# Labeo rohita ROHU_005243 (Ubiquinol-cytochrome c reductase core II)

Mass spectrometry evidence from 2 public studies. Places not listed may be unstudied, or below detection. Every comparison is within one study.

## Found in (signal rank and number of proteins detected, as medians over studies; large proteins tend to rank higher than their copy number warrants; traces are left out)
- kidney | #87 of 820 (1 study)
- intestine | #320 of 2000 (1 study)
- kidney (Labeo rohita with Edwardsiella tarda) | #260 of 660 (1 study)